Homo sapiens RNA polymerase I-specific transcription initiation factor RRN3 (RRN3)

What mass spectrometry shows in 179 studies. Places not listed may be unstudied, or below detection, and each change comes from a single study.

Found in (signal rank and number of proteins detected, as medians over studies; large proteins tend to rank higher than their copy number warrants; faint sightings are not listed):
- ovarian tumor  #2200 of 8900 (1 study)
- NT2-D1 cells  #1700 of 4800 (1 study)
- Panc 10.05 cells  #2100 of 5500 (1 study)
- MD55A3 cells  #3100 of 7700 (1 study)
- MM.1S cells  #3000 of 7600 (2 studies, 1600 to 4500)
- pancreatic islets  #2900 of 6900 (1 study)
- GP2d cells  #3000 of 6700 (1 study)
- HUVEC-CS cells  #2800 of 5900 (1 study)
- AML cells  #2800 of 5700 (1 study)
- LS1034 cells  #3200 of 7900 (1 study)
- lymphoma cell lines  #3600 of 9100 (1 study)
- RC-K8 cells  #3500 of 7800 (1 study)
- LM2 cells  #3400 of 7400 (1 study)
- Flp-In 293 cells  #3500 of 7700 (1 study)
- SW480 cells  #3600 of 7900 (3 studies, 2300 to 5400)
- Panc-1 cells  #3300 of 6600 (5 studies, 430 to 3700)
- exocrine pancreas  #3400 of 6700 (1 study)
- prostate cancer cells  #4100 of 9600 (1 study)
- cultured cancer cells  #3800 of 8300 (1 study)
- K029A cells  #3300 of 6300 (1 study)
- HCT116 cells  #3700 of 7500 (10 studies, middle half 3300 to 4000)
- SK-BR-3 cells  #3200 of 5700 (2 studies, 3100 to 3400)
- tumor pericytes  #3200 of 5600 (1 study)
- MIA PaCa-2 cells  #3500 of 6500 (4 studies, 3200 to 3900)
- Jurkat cells  #3900 of 8100 (4 studies, 2600 to 4700)
- SW620 cells  #3500 of 6700 (2 studies, 3400 to 3600)
- H460 cells  #3500 of 6500 (1 study)
- RS4;11 cells  #3300 of 5800 (1 study)
- ME-1 cells  #3300 of 5800 (1 study)
- LNCaP cells  #4200 of 8800 (1 study)
- Flp-In T-REx 293 cells  #4100 of 8300 (1 study)
- OCI-Ly1 cells  #4000 of 7900 (1 study)
- HEL cells  #3400 of 5500 (1 study)
- SUM159PT cells  #4000 of 7200 (1 study)
- NB1 cells  #4300 of 8300 (2 studies, 3000 to 5700)
- SNU-C5 cells  #4300 of 8000 (1 study)
- cultured breast cell line  #4000 of 6900 (1 study)
- SH-SY5Y cells  #4600 of 9400 (5 studies, 4200 to 6000)
- MEG-01 cells  #4100 of 7300 (2 studies, 3400 to 4800)
- MCF7 cells  #4300 of 8100 (6 studies, 3600 to 5800)
- UT-7 cells  #3700 of 5900 (1 study)
- SNU-C5 cells (Homo sapiens with Escherichia coli)  #4600 of 9100 (1 study)
- T47D cells  #3600 of 5600 (1 study)
- MDA-MB-231 cells  #3900 of 6400 (3 studies, 3400 to 4000)
- IMR-90 cells  #4200 of 7500 (1 study)
- BT-474 cells  #3800 of 6100 (3 studies, 3200 to 5800)
- dermal fibroblasts  #4200 of 7100 (2 studies, 3700 to 4700)
- KG-1 cells  #3800 of 6000 (1 study)
- U-937 cells  #3800 of 5800 (1 study)
- A375 cells  #4200 of 7100 (4 studies, 3800 to 5100)
- HMC3 cells  #4500 of 8200 (1 study)
- HEK293T cells  #4400 of 7600 (11 studies, middle half 4000 to 4600)
- KM12 cells  #4100 of 6700 (1 study)
- HEK293 cells  #4600 of 8500 (10 studies, middle half 3900 to 5600)
- MCF10A cells  #4600 of 8400 (2 studies, 3700 to 5500)
- SKOV3-IP1 cells  #4000 of 6300 (1 study)
- melanoma cells  #4400 of 7400 (1 study)
- 1321N1 cells  #5300 of 11000 (1 study)
- HL-60 cells  #3900 of 5900 (1 study)
- SEM cells  #4600 of 8100 (1 study)
- 293T cells  #4500 of 7600 (1 study)
- 293T cells (Homo sapiens with Severe acute respiratory syndrome coronavirus 2)  #4500 of 7600 (1 study)
- NB4 cells  #4000 of 6000 (1 study)
- NALM-6 cells  #4700 of 8100 (1 study)
- MDA-MB-468 cells  #4700 of 8200 (2 studies, 3600 to 5900)
- SK-MEL-28 cells  #5500 of 11000 (1 study)
- SK-N-BE(2) cells  #4100 of 6000 (1 study)
- A2780 cells  #4600 of 7600 (2 studies, 4500 to 4700)
- MM6 cells  #4100 of 5900 (1 study)
- SU.86.86 cells  #4700 of 7900 (1 study)
- SW1990 cells  #4500 of 7000 (1 study)
- umbilical vein endothelial cells  #4300 of 6500 (1 study)
- Huh7 cells (Homo sapiens with Severe acute respiratory syndrome coronavirus 2)  #4800 of 7600 (1 study)
- D283 Med cells  #5400 of 9600 (1 study)
- A549 cells  #5000 of 8100 (5 studies, 3300 to 6600)
- MCF7 and T47D cells  #4700 of 7400 (1 study)
- HaCaT cells  #4800 of 7500 (2 studies, 4400 to 5200)
- HAP1 cells  #5000 of 8100 (4 studies, 4600 to 6300)
- HT-29 cells  #5300 of 9100 (3 studies, 4100 to 6400)
- KBM-7 cells  #4900 of 7500 (1 study)
- induced pluripotent stem cells  #5500 of 9600 (2 studies, 5000 to 6000)
- TIG-3 cells  #4600 of 6700 (1 study)
- Huh7 cells  #5400 of 9200 (2 studies, 4800 to 6100)
- urothelial cells (Homo sapiens with BK polyomavirus)  #4900 of 7500 (1 study)
- Calu-3 cells (Homo sapiens with Severe acute respiratory syndrome coronavirus 2)  #4900 of 7500 (2 studies, 4700 to 5200)
- 22Rv1 cells  #4900 of 7300 (1 study)
- PSN1 cells  #5400 of 8900 (1 study)
- HepG2 cells  #5300 of 8500 (3 studies, 2400 to 6500)
- NCI-H1568 cells  #4900 of 7200 (1 study)
- trophectoderm-like cells  #5400 of 8600 (1 study)
- osteosarcoma cells  #4900 of 7100 (1 study)
- embryoid bodies  #5700 of 9500 (1 study)
- giant cell tumor of bone cells  #4900 of 7000 (1 study)
- HT-1080 cells  #5400 of 8500 (2 studies, 5200 to 5600)
- NCI-H660 cells  #5700 of 9500 (1 study)
- Calu-3 cells  #5000 of 7400 (1 study)
- Merkel cell carcinoma xenograft tumor (Homo sapiens with Mus musculus)  #6200 of 11000 (1 study)
- urothelial cells  #5200 of 7500 (1 study)
- KYSE-270 cells  #5500 of 8300 (1 study)
- MEL202 R625G-DEG cells  #5400 of 7900 (1 study)
- SW1463 cells  #5600 of 8600 (1 study)
- H441 cells  #5300 of 7600 (1 study)
- K562 cells  #5500 of 8200 (2 studies, 5400 to 5700)
- T-REx-293 cells  #5900 of 8900 (1 study)
- PC-3 cells  #5900 of 9000 (1 study)
- LS180 cells  #6700 of 11000 (1 study)
- lung  #6100 of 8800 (1 study)

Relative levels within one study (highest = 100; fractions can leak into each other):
- CAL-33 cells 100, HEK293T cells 74, Jurkat cells 65, SK-N-AS cells 43
- HCT116 cells 100, HEK293T cells 84, RPE1 cells 51, U2OS cells 35
- PANC-1 cells 100, Panc 10.05 cells 87, MIA PaCa-2 cells 27, SW1990 cells 18, down to HPAC cells 1
- fractions of neural stem cells: cytosol 100, whole 76, nucleus 22

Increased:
- BRG1 knockout after 8 months vs early time point — human HCT116 colorectal cancer cells — 1.5-fold (n=2)
- heat shock vs control — crude chromatin fraction of human HEK293 cells — 5.3-fold (n=3)
- heat shock followed by recovery vs control — crude chromatin fraction of human HEK293 cells — 6.3-fold (n=3)
- hypoxia (1% O2, 1 week) vs normoxia (21% O2) — human HEK293 wild-type cells — 1.5-fold (n=3)
- MG132 vs DMSO in complete medium — human HEK293T cells — 1.6-fold (n=4)
- MG132 vs DMSO in cysteine-free medium — human HEK293T cells — 2.2-fold (n=4)
- MLN4924 vs DMSO in cysteine-free medium — human HEK293T cells — 1.5-fold (n=4)
- MG132 (from 2 h after infection) vs no MG132, in vaccinia virus infection at 12 h — human HFFF-TERT fibroblasts — 2.6-fold (n=3)
- 10 h (G2) vs 0 h after release from palbociclib arrest — human hTERT-RPE-1 cells synchronised with palbociclib — 1.4-fold (n=2)
- 15 h (M/early G1) vs 0 h after release from palbociclib arrest — human hTERT-RPE-1 cells synchronised with palbociclib — 1.3-fold (n=2)
- Inflachromene (5 days) vs untreated — proliferative early-passage human IMR90 lung fibroblasts — 1.7-fold (n=3)
- day 6 vs day 0 of neuronal differentiation — H9 human embryonic stem cells differentiating into induced neurons by NGN2 induction — 1.5-fold (n=2)
- chronic BRAF-inhibitor resistant vs parental, both DMSO-treated — human K029A melanoma cells — 1.9-fold (n=3)
- pitavastatin plus GGPP vs pitavastatin alone, in BRAF-inhibitor resistant cells — human K029A melanoma cells — 1.3-fold (n=3)
- 3 nM carfilzomib (16 h) vs DMSO — human OPM2 multiple myeloma cells — 1.4-fold (n=3)
- 500 nM brequinar (24 h) vs DMSO — human PaTu-8902 pancreatic cancer cells — 1.7-fold (n=3)
- 5 uM brequinar (24 h) vs DMSO — human PaTu-8902 pancreatic cancer cells — 1.9-fold (n=3)
- 500 nM brequinar (7 days) vs DMSO — human PaTu-8902 pancreatic cancer cells — 2.8-fold (n=3)
- 5 uM brequinar (7 days) vs DMSO — human PaTu-8902 pancreatic cancer cells — 3-fold (n=3)
- 500 nM brequinar (24 h) vs DMSO — human PaTu-8988T pancreatic cancer cells — 1.6-fold (n=3)
- 5 uM brequinar (24 h) vs DMSO — human PaTu-8988T pancreatic cancer cells — 1.7-fold (n=3)
- DON vs untreated — human U1 promonocytic cells latently infected with HIV-1 — 2.4-fold (n=3)
- DON plus prostratin vs untreated — human U1 promonocytic cells latently infected with HIV-1 — 2.3-fold (n=3)
- temozolomide for 6 days vs untreated — human U251 glioblastoma cells under continuous temozolomide treatment — 2.5-fold (n=5)
- temozolomide for 10 days vs untreated — human U251 glioblastoma cells under continuous temozolomide treatment — 1.8-fold (n=5)
- temozolomide for 21 days vs untreated — human U251 glioblastoma cells under continuous temozolomide treatment — 2.3-fold (n=5)
- DON vs untreated — human U937 promonocytic cells — 1.9-fold (n=3)
- DON plus prostratin vs untreated — human U937 promonocytic cells — 1.8-fold (n=3)
- TBXT-inhibiting DARPin D4 vs control DARPin E3_5, both with non-targeting sgRNA — human UM-Chor1 chordoma cells expressing Cas9 — 2.2-fold (n=3)
- TBXT-inhibiting DARPin D4 vs control DARPin E3_5, both with IGFBP3 knockout — human UM-Chor1 chordoma cells expressing Cas9 — 2.5-fold (n=3)

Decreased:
- gemcitabine (20 nM, 24 h) vs untreated — human A375 melanoma cells — 1.8-fold (n=3)
- gefitinib (24 h) vs untreated, both with control siRNA — human A431 epidermoid carcinoma cells — 1.3-fold (n=3)
- gefitinib (48 h) vs untreated, both with control siRNA — human A431 epidermoid carcinoma cells — 1.6-fold (n=3)
- gefitinib (48 h) vs untreated, both with BCL6 siRNA — human A431 epidermoid carcinoma cells — 1.4-fold (n=3)
- SARS-CoV-2 infection (24 h) vs mock — human Calu-3 cells — 1.4-fold (n=3)
- 3 µM Compound X (18 h) vs DMSO vehicle — primary human intrahepatic cholangiocytes grown in culture — 1.6-fold (n=3)
- differentiated cells vs stem cells — differentiated epithelial cells of human colon organoids grown in vitro vs stem cells of human colon organoids grown in vitro — 1.7-fold (n=3)
- Torin vs DMSO — cultured human cells (FamC set) — 1.8-fold (n=4)
- embryoid body differentiation vs undifferentiated stem cells — embryoid bodies differentiated from human HS980 embryonic stem cells vs human HS980 embryonic stem cells — 1.3-fold (n=3)
- polychromatophilic stage vs late basophilic stage — FACS-sorted erythroid cells from in vitro differentiation of human CD34+ hematopoietic stem and progenitor cells — 2.8-fold (n=4)
- 5 µM FRB44 vs untreated — patient-derived GNS166 glioma stem cells cultured as adherent neural stem cell cultures — 1.5-fold (n=4)
- auxin-induced UPF1 depletion (24 h) vs DMSO — human HCT116 cells with auxin-inducible degron-tagged UPF1 — 1.5-fold (n=4)
- indisulam (24 h) vs DMSO — human HCT116 cells — 1.6-fold (n=6)
- E326K GCase overexpression vs empty vector — human Flp-In T-REx HEK293 cells inducibly expressing V5-FLAG-tagged GCase or empty vector — 1.6-fold (n=2)
- BI03058451 (1 µM, 24 h) vs DMSO — human HEK293 cells — 1.7-fold (n=3)
- cycloheximide (100 µg/ml, 24 h) vs DMSO — human HEK293 cells — 1.6-fold (n=3)
- CC-885 (1 µM, 24 h) vs DMSO — human HEK293 cells — 1.5-fold (n=3)
- cysteine-free medium vs complete medium (24 h) — human HEK293T cells — 1.6-fold (n=4)
- 10-fold excess cysteine vs complete medium (24 h) — human HEK293T cells — 1.6-fold (n=4)
- acetaminophen plus interleukin-6 vs interleukin-6 alone — human HepG2 hepatoma cells — 1.5-fold (n=3)
- acetaminophen vs DMSO vehicle — human HepG2 hepatoma cells — 1.6-fold (n=3)
- Torin2 (24 h) vs DMSO — human HMC3 microglial cells — 2.3-fold (n=3)
- DMAG-17 (3 days) vs untreated — proliferative early-passage human IMR90 lung fibroblasts — 1.5-fold (n=3)
- pitavastatin (24 h) vs DMSO, in BRAF-inhibitor resistant cells — human K029A melanoma cells — 1.3-fold (n=3)
- differentiation day 1 (24 h) vs proliferating myoblasts (day -1) — immortalized human KM155C25 skeletal muscle satellite cells — 1.3-fold (n=3)
- 10 nM R1881 vs ethanol vehicle — human LNCaP cells grown in charcoal-stripped serum medium — 1.9-fold (n=3)
- compound T (48 h) vs DMSO — human LNCaP cells — 2.7-fold (n=3)
- tamoxifen-resistant (TAMR) vs parental, both serum-starved and unstimulated — human MCF7 breast cancer cells — 1.9-fold (n=3)
- JPH203 vs untreated — human MIA PaCa-2 pancreatic cancer cells — 1.3-fold (n=3)
- YKL-06-102 (24 h) vs DMSO — human MM.1S multiple myeloma cells — 1.4-fold (n=2)
- E14 (1 µM, 18 h) vs DMSO — human MM.1S multiple myeloma cells — 4.1-fold (n=4)
- doxycycline-induced CDS2 knockout vs DMSO vehicle — human MP41 uveal melanoma cells expressing Cas9 with a doxycycline-inducible CDS2 sgRNA — 1.3-fold (n=3)
- ALKAL2 with lorlatinib vs ALKAL2 alone, 24 h — human NB1 neuroblastoma cells — 1.5-fold (n=2)
- day 3 vs day 0 of neuronal induction, 2D culture — human ReNcell neural stem cells differentiated into neurons — 3.1-fold (n=2)
- day 8 vs day 0 of neuronal induction, 2D culture — human ReNcell neural stem cells differentiated into neurons — 2.2-fold (n=2)
- day 18 vs day 0 of neuronal induction, 2D culture — human ReNcell neural stem cells differentiated into neurons — 2.1-fold (n=2)
- day 3 vs day 0 of neuronal induction, 3D culture — human ReNcell neural stem cells differentiated into neurons — 1.5-fold (n=2)
- day 8 vs day 0 of neuronal induction, 3D culture — human ReNcell neural stem cells differentiated into neurons — 1.4-fold (n=2)
- 10 µM TBBPA vs DMSO (8 days) — in vitro differentiated human SGBS adipocytes — 5.5-fold (n=4)
- 10 µM TBBPS vs DMSO (8 days) — in vitro differentiated human SGBS adipocytes — 2.3-fold (n=4)
- 10 µM TCBPA vs DMSO (8 days) — in vitro differentiated human SGBS adipocytes — 3.6-fold (n=4)
- 10-fold excess cysteine vs complete medium (24 h) — human SKBR3 cells — 1.8-fold (n=3)
- hypoxia vs normoxia, both at pH 6.4 — human SW1222 colorectal cancer cells — 1.5-fold (n=3)
- SW620 vs SW480 cells — human SW620 colorectal adenocarcinoma cells vs human SW480 colorectal adenocarcinoma cells — 1.3-fold (n=3)
- reconditioning with whole blood vs decellularized — tissue-engineered human veins — 1.4-fold (n=15)

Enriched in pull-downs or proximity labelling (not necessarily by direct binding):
- E273T envelope pull-down vs control pull-down — anti-FLAG pull-downs from human Huh7 cells expressing FLAG-tagged dengue virus envelope protein — quantified only in Huh7 E273T (n=3)

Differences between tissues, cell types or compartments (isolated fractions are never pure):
- membrane/organelle fraction vs cytosol, resting cells — Homo sapiens CD4+ T cells — 3.3-fold lower (n=3)
- nucleus vs cytosol — human neural stem cells — 3.8-fold lower (n=4)

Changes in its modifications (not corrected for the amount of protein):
- S170 and/or S172 phosphorylation (Q9NYV6): 1 µM L41 (72 h) vs untreated — human U251 glioblastoma cells — 2.3-fold lower (n=4)
- S170 and/or S172 phosphorylation (Q9NYV6): 10 µM L41 (72 h) vs untreated — human U251 glioblastoma cells — 3.3-fold lower (n=4)
- S44 phosphorylation (Q9NYV6): HBSS starvation (1 h) vs fed DMEM — human A549 cells — 3.9-fold lower (n=6)
- S44 phosphorylation (Q9NYV6): rapamycin (1 h) vs untreated in DMEM — human A549 cells — 4.2-fold lower (n=6)
- S44 phosphorylation (Q9NYV6): rapamycin vs DMSO, both with anti-IgM — human BL-2 Burkitt lymphoma cells — 3.2-fold lower (n=2)
- S44 phosphorylation (Q9NYV6): 10% serum (10 min) vs untreated — human HaCaT cells — 3.2-fold higher (n=4)
- S44 phosphorylation (Q9NYV6): 10% serum (10 min) vs untreated — human HepG2 cells — 1.8-fold higher (n=4)
- S44 phosphorylation (Q9NYV6): 10% serum (10 min) vs untreated — human MIA PaCa-2 cells — 1.6-fold higher (n=4)
- S44 phosphorylation (Q9NYV6): cisplatin for 24 h vs untreated, V5-CT45 cells — human OVCAR5 ovarian cancer cells — 2.4-fold lower (n=4)
- S44 phosphorylation (Q9NYV6): vvDD-IL2 vaccinia virus infection vs mock — human PANC-1 pancreatic carcinoma cells — 1.8-fold lower (n=4)
- S44 phosphorylation (Q9NYV6): copanlisib (24 h) vs vehicle control (24 h) — human pancreatic ductal adenocarcinoma cells — 2.6-fold lower (n=3)
- S44 phosphorylation (Q9NYV6): copanlisib plus subasumstat (24 h) vs vehicle control (24 h) — human pancreatic ductal adenocarcinoma cells — 2.3-fold lower (n=3)
- S44 phosphorylation (Q9NYV6): DYRK1A(WT)-SFB overexpression vs parental — human RPE-1 retinal pigment epithelial cells — 2.9-fold higher (n=4)
- S44 phosphorylation (Q9NYV6): kinase-dead DYRK1A(K188R)-SFB vs wild-type DYRK1A-SFB overexpression — human RPE-1 retinal pigment epithelial cells — 1.9-fold lower (n=4)
- S44 phosphorylation (Q9NYV6): SCF (8 min) vs untreated — human skin-derived mast cells cultured from skin — quantified only in SCF 8 min (n=3)
- S640 phosphorylation (Q9NYV6): 10% serum (10 min) vs untreated — human cardiac myocytes (HCM) in culture — 3.9-fold lower (n=4)
- S640 phosphorylation (Q9NYV6): 10% serum (10 min) vs untreated — human HaCaT cells — 210-fold higher (n=4)
- S640 phosphorylation (Q9NYV6): DYRK1A(WT)-SFB overexpression vs parental — human RPE-1 retinal pigment epithelial cells — 1.4-fold higher (n=4)
- S640 phosphorylation (Q9NYV6): kinase-dead DYRK1A(K188R)-SFB vs wild-type DYRK1A-SFB overexpression — human RPE-1 retinal pigment epithelial cells — 1.3-fold lower (n=4)
- S649 phosphorylation (Q9NYV6): DYRK1A(WT)-SFB overexpression vs parental — human RPE-1 retinal pigment epithelial cells — 3-fold higher (n=4)
- S649 phosphorylation (Q9NYV6): kinase-dead DYRK1A(K188R)-SFB vs wild-type DYRK1A-SFB overexpression — human RPE-1 retinal pigment epithelial cells — 1.7-fold lower (n=4)